**Bos taurus NUP160 Nucleoporin 160**

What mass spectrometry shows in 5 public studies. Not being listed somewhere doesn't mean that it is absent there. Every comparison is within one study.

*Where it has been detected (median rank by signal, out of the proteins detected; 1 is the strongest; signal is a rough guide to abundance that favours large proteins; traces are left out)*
  myoblasts: rank 1800 of 4800 (1 study)
  blastocyst: rank 1400 of 2300 (1 study)
  granulosa cells: rank 2100 of 4100 (1 study)
  kidney: rank 2600 of 5200 (1 study)
  anterior pituitary: rank 2500 of 3800 (1 study)